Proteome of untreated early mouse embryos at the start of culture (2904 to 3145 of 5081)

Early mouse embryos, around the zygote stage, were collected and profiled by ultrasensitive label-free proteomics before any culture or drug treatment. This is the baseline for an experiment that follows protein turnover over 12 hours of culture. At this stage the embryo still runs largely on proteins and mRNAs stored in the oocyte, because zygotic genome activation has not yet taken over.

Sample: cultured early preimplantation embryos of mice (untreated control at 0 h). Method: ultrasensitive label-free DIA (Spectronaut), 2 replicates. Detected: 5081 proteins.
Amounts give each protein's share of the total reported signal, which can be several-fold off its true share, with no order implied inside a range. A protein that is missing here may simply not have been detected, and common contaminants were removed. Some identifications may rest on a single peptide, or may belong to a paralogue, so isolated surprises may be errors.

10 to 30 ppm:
gene,description
Aak1,AP2-associated protein kinase 1
Abcc1,Multidrug resistance-associated protein 1
Abcd1,ATP-binding cassette sub-family D member 1
Abl2,Tyrosine-protein kinase ABL2
Acadl,"Long-chain specific acyl-CoA dehydrogenase, mitochondrial"
Adam17,Disintegrin and metalloproteinase domain-containing protein 17
Adck1,AarF domain-containing protein kinase 1
Afmid,Kynurenine formamidase
Ago2,Protein argonaute-2
Ago3,Protein argonaute-3
Ahctf1,Protein ELYS
Aldh1l1,Cytosolic 10-formyltetrahydrofolate dehydrogenase
Ap1s1,AP-1 complex subunit sigma-1A
Aqr,RNA helicase aquarius
Arhgef39,Rho guanine nucleotide exchange factor 39
Atp6v0c,V-type proton ATPase 16 kDa proteolipid subunit c
Avl9,Late secretory pathway protein AVL9 homolog
B4galt2,"Beta-1,4-galactosyltransferase 2"
Bcar1,Breast cancer anti-estrogen resistance protein 1
Bin2,Bridging integrator 2
Bloc1s3,Biogenesis of lysosome-related organelles complex 1 subunit 3
Bmp2k,BMP-2-inducible protein kinase
Borcs5,BLOC-1-related complex subunit 5
Braf,Serine/threonine-protein kinase B-raf
Bst2,Bone marrow stromal antigen 2
Capns1,Calpain small subunit 1
Casp2,Caspase-2
Cc2d1a,Coiled-coil and C2 domain-containing protein 1A
Ccdc90b,"Coiled-coil domain-containing protein 90B, mitochondrial"
Ccs,Copper chaperone for superoxide dismutase
Cdc73,Parafibromin
Cdh17,Cadherin-17
Cenph,Centromere protein H
Cetn2,Centrin-2
Chmp7,Charged multivesicular body protein 7
Clip1,CAP-Gly domain-containing linker protein 1
Clip2,CAP-Gly domain-containing linker protein 2
Clpx,"ATP-dependent clpX-like chaperone, mitochondrial"
Cluh,Clustered mitochondria protein homolog
Clvs2,Clavesin-2
Cmtr2,Cap-specific mRNA (nucleoside-2'-O-)-methyltransferase 2
Cnnm4,Metal transporter CNNM4
Coa6,Cytochrome c oxidase assembly factor 6 homolog
Cox16,"Cytochrome c oxidase assembly protein COX16 homolog, mitochondrial"
Cry1,Cryptochrome-1
Ctbp1,C-terminal-binding protein 1
Cyb561d2,Transmembrane reductase CYB561D2
Dcaf6,DDB1- and CUL4-associated factor 6
Dcps,m7GpppX diphosphatase
Dctd,Deoxycytidylate deaminase
Dkc1,H/ACA ribonucleoprotein complex subunit DKC1
Dnajc10,DnaJ homolog subfamily C member 10
Dock7,Dedicator of cytokinesis protein 7
Dpm3,Dolichol-phosphate mannosyltransferase subunit 3
Dr1,Protein Dr1
Ebpl,Emopamil-binding protein-like
Ect2,Protein ECT2
Edrf1,Erythroid differentiation-related factor 1
Egln1,Egl nine homolog 1
Eif1,Eukaryotic translation initiation factor 1
Eif2d,Eukaryotic translation initiation factor 2D
Eloa,Elongin-A
Elp1,Elongator complex protein 1
Elp3,Elongator complex protein 3
Eml2,Echinoderm microtubule-associated protein-like 2
Espl1,Separin
Exoc8,Exocyst complex component 8
Exosc2,Exosome complex component RRP4
Exosc3,Exosome complex component RRP40
F10,Coagulation factor X
Fam241b,Protein FAM241B
Fastkd5,"FAST kinase domain-containing protein 5, mitochondrial"
Fcsk,L-fucose kinase
Flcn,Folliculin
Fnbp1l,Formin-binding protein 1-like
Fth1,Ferritin heavy chain
Fut8,"Alpha-(1,6)-fucosyltransferase"
Gadd45gip1,Large ribosomal subunit protein mL64
Gar1,H/ACA ribonucleoprotein complex subunit 1
Gdi1,Rab GDP dissociation inhibitor alpha
Gdpgp1,GDP-D-glucose phosphorylase 1
Gemin7,Gem-associated protein 7
Gga1,ADP-ribosylation factor-binding protein GGA1
Git1,ARF GTPase-activating protein GIT1
Gk5,Glycerol kinase 5
Gkap1,G kinase-anchoring protein 1
Glcci1,Glucocorticoid-induced transcript 1 protein
Golga4,Golgin subfamily A member 4
Guk1,Guanylate kinase
Gxylt1,Glucoside xylosyltransferase 1
Haus4,HAUS augmin-like complex subunit 4
Helq,Helicase POLQ-like
Herc2,E3 ubiquitin-protein ligase HERC2
Hmgcl,"Hydroxymethylglutaryl-CoA lyase, mitochondrial"
Hook3,Protein Hook homolog 3
Hprt1,Hypoxanthine-guanine phosphoribosyltransferase
Hypk,Huntingtin-interacting protein K
Ifnl3,Interferon lambda-3
Igf2bp1,Insulin-like growth factor 2 mRNA-binding protein 1
Ilf3,Interleukin enhancer-binding factor 3
Iqsec1,IQ motif and SEC7 domain-containing protein 1
Katna1,Katanin p60 ATPase-containing subunit A1
Katnal1,Katanin p60 ATPase-containing subunit A-like 1
Klhl8,Kelch-like protein 8
Ksr1,Kinase suppressor of Ras 1
L2hgdh,"L-2-hydroxyglutarate dehydrogenase, mitochondrial"
Lipt1,"Lipoyl amidotransferase LIPT1, mitochondrial"
Lman2l,VIP36-like protein
Lmf2,Lipase maturation factor 2
Lpcat3,Lysophospholipid acyltransferase 5
Lsg1,Large subunit GTPase 1 homolog
Lss,Lanosterol synthase
Magt1,Dolichyl-diphosphooligosaccharide--protein glycosyltransferase subunit MAGT1
Mavs,Mitochondrial antiviral-signaling protein
Mcm3ap,Germinal-center associated nuclear protein
Mcu,"Calcium uniporter protein, mitochondrial"
Med22,Mediator of RNA polymerase II transcription subunit 22
Med23,Mediator of RNA polymerase II transcription subunit 23
Med27,Mediator of RNA polymerase II transcription subunit 27
Mief1,Mitochondrial dynamics protein MID51
Minpp1,Multiple inositol polyphosphate phosphatase 1
Mipep,Mitochondrial intermediate peptidase
Mmut,"Methylmalonyl-CoA mutase, mitochondrial"
Mpdz,Multiple PDZ domain protein
Mre11,Double-strand break repair protein MRE11
Mrpl24,Large ribosomal subunit protein uL24m
Mrps31,Small ribosomal subunit protein mS31
Mrtfb,Myocardin-related transcription factor B
mt-Nd3,NADH-ubiquinone oxidoreductase chain 3
Mto1,"5-taurinomethyluridine-[tRNA] synthase subunit MTO1, mitochondrial"
Mvd,Diphosphomevalonate decarboxylase
Mycbp2,E3 ubiquitin-protein ligase MYCBP2
Myo1b,Unconventional myosin-Ib
Nat8f1,N-acetyltransferase 8F1
Nbn,Nibrin
Nckap1,Nck-associated protein 1
Ncoa5,Nuclear receptor coactivator 5
Ndufaf8,NADH dehydrogenase [ubiquinone] 1 alpha subcomplex assembly factor 8
Nedd1,Protein NEDD1
Nin,Ninein
Ninj1,Ninjurin-1
Noct,Nocturnin
Nrbf2,Nuclear receptor-binding factor 2
Ntpcr,Cancer-related nucleoside-triphosphatase homolog
Nudt21,Cleavage and polyadenylation specificity factor subunit 5
Nuf2,Kinetochore protein Nuf2
Nufip2,FMR1-interacting protein NUFIP2
Nup58,Nucleoporin p58/p45
Nup62,Nuclear pore glycoprotein p62
Ogfod3,2-oxoglutarate and iron-dependent oxygenase domain-containing protein 3
Ogfr,Opioid growth factor receptor
Oosp2,Oocyte-secreted protein 2
Orc1,Origin recognition complex subunit 1
P3h1,Prolyl 3-hydroxylase 1
Palm3,Paralemmin-3
Patj,InaD-like protein
Pcyox1l,Prenylcysteine oxidase 1-like
Pelp1,"Proline-, glutamic acid- and leucine-rich protein 1"
Phyhipl,Phytanoyl-CoA hydroxylase-interacting protein-like
Pi4ka,Phosphatidylinositol 4-kinase alpha
Pmm1,Phosphomannomutase 1
Polr2e,"DNA-directed RNA polymerases I, II, and III subunit RPABC1"
Ppm1f,Protein phosphatase 1F
Ppp1r16b,Protein phosphatase 1 regulatory inhibitor subunit 16B
Prkd1,Serine/threonine-protein kinase D1
Prkdc,DNA-dependent protein kinase catalytic subunit
Prpf4,U4/U6 small nuclear ribonucleoprotein Prp4
Prr14,Proline-rich protein 14
Prrc2c,Protein PRRC2C
Psmb3,Proteasome subunit beta type-3
Ptpn21,Tyrosine-protein phosphatase non-receptor type 21
Ptrhd1,Putative peptidyl-tRNA hydrolase PTRHD1
Pwp2,Periodic tryptophan protein 2 homolog
Rab35,Ras-related protein Rab-35
Rab8b,Ras-related protein Rab-8B
Raf1,RAF proto-oncogene serine/threonine-protein kinase
Rbbp5,Retinoblastoma-binding protein 5
Rbm12,RNA-binding protein 12
Rbm25,RNA-binding protein 25
Rbms2,"RNA-binding motif, single-stranded-interacting protein 2"
Rcc1,Regulator of chromosome condensation
Rint1,RAD50-interacting protein 1
Rnf2,E3 ubiquitin-protein ligase RING2
Rnh1,Ribonuclease inhibitor
Rock2,Rho-associated protein kinase 2
Rprd2,Regulation of nuclear pre-mRNA domain-containing protein 2
Sdf2l1,Stromal cell-derived factor 2-like protein 1
Shmt1,"Serine hydroxymethyltransferase, cytosolic"
Shtn1,Shootin-1
Slc12a6,Solute carrier family 12 member 6
Slc25a14,Brain mitochondrial carrier protein 1
Slc26a6,Solute carrier family 26 member 6
Slc35a2,UDP-galactose translocator
Slc6a9,Sodium- and chloride-dependent glycine transporter 1
Slc7a5,Large neutral amino acids transporter small subunit 1
Snap47,Synaptosomal-associated protein 47
Snf8,Vacuolar-sorting protein SNF8
Snx16,Sorting nexin-16
Spag7,Sperm-associated antigen 7
Ssna1,Microtubule nucleation factor SSNA1
Stau1,Double-stranded RNA-binding protein Staufen homolog 1
Stx8,Syntaxin-8
Sycp2l,Synaptonemal complex protein 2-like
Taf8,Transcription initiation factor TFIID subunit 8
Talpid3,Protein TALPID3
Tarbp2,RISC-loading complex subunit TARBP2
Tbc1d13,TBC1 domain family member 13
Tdp1,Tyrosyl-DNA phosphodiesterase 1
Tdrd12,Putative ATP-dependent RNA helicase TDRD12
Thyn1,Thymocyte nuclear protein 1
Timm21,Mitochondrial import inner membrane translocase subunit Tim21
Tktl2,Transketolase-like protein 2
Tmem230,Transmembrane protein 230
Tra2b,Transformer-2 protein homolog beta
Trappc12,Trafficking protein particle complex subunit 12
Txlna,Alpha-taxilin
Txndc11,Thioredoxin domain-containing protein 11
Txndc15,Thioredoxin domain-containing protein 15
Uap1l1,UDP-N-acetylhexosamine pyrophosphorylase-like protein 1
Ubash3b,Ubiquitin-associated and SH3 domain-containing protein B
Ubr7,Putative E3 ubiquitin-protein ligase UBR7
Ugdh,UDP-glucose 6-dehydrogenase
Usp16,Ubiquitin carboxyl-terminal hydrolase 16
Usp39,Ubiquitin carboxyl-terminal hydrolase 39
Utp20,Small subunit processome component 20 homolog
Uxs1,UDP-glucuronic acid decarboxylase 1
Vps39,Vam6/Vps39-like protein
Vrk1,Serine/threonine-protein kinase VRK1
Wdr18,WD repeat-containing protein 18
Wfs1,Wolframin
Wrnip1,ATPase WRNIP1
Wwp2,NEDD4-like E3 ubiquitin-protein ligase WWP2
Yars1,"Tyrosine--tRNA ligase, cytoplasmic"
Yars2,"Tyrosine--tRNA ligase, mitochondrial"
Yipf4,Protein YIPF4
Yipf5,Protein YIPF5
Ythdc1,YTH domain-containing protein 1
Ythdf2,YTH domain-containing family protein 2
Zc3h11a,Zinc finger CCCH domain-containing protein 11A
Znf638,Zinc finger protein 638
Znf771,Zinc finger protein 771
Zranb2,Zinc finger Ran-binding domain-containing protein 2